## CELE_Y37A1B.5 Methanethiol oxidase, Caenorhabditis elegans

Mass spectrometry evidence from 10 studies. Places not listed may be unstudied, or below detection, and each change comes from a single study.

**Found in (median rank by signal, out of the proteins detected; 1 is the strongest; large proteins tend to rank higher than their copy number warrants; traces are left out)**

dauer larva — no. 720 of 3100 (1 study)
whole organism — no. 1200 of 4100 (2 studies)
whole body — no. 1600 of 4900 (4 studies, 270 to 1700)
young adult — no. 2000 of 5200 (2 studies, 1200 to 2700)
larva — no. 2000 of 3300 (1 study)

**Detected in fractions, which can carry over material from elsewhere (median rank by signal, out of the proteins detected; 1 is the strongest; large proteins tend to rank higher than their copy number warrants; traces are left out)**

whole-animal lysate, soluble fraction — no. 520 of 4000 (1 study)

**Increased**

insoluble fraction of lysate from non-synchronized hsp-17 deletion Caenorhabditis elegans heated at 37 °C; added Sip1 vs no added chaperone: 6.3-fold (n=4)
whole adult C. elegans worms; daf-2(e1370) vs wild type, both at day 15 of adulthood: 2.1-fold (n=4)
1-day-old adult Caenorhabditis elegans wild-type worms; cisplatin (300 ug/ml, 6 h) vs untreated: 1.5-fold (n=4)

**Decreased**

whole daf-2(e1370) mutant Caenorhabditis elegans larvae; L3 larvae (exiting dauer) vs dauer larvae: 15-fold (n=3)
whole adult Caenorhabditis elegans wild-type N2 worms; Pseudomonas aeruginosa PA14 infection vs E. coli OP50 in wild-type worms: 3-fold (n=5)
whole adult Caenorhabditis elegans npr-8 mutant worms; Pseudomonas aeruginosa PA14 infection vs E. coli OP50 in npr-8 mutant worms: 5.2-fold (n=5)